## Gallus gallus ARF6, ADP-ribosylation factor 6 [P26990]

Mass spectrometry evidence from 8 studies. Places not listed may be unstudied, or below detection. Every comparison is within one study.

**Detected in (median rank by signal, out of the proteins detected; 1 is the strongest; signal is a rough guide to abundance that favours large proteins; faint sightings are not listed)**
• liver | no. 1200 of 5300 (1 study)
• bursa of Fabricius (Gallus gallus with Reticuloendotheliosis virus) | no. 1300 of 5600 (1 study)
• upper beak epithelium | no. 900 of 1500 (1 study)
• DF-1 cells (Gallus gallus with Infectious bursal disease virus) | no. 1300 of 2900 (1 study)
• egg tooth | no. 950 of 1400 (1 study)
• DT40 cells | no. 1800 of 5100 (2 studies, 1600 to 2100)
• midbrain | no. 2200 of 5800 (1 study)
• DF-1 cells | no. 1700 of 2800 (1 study)
• brain | no. 2600 of 6300 (1 study)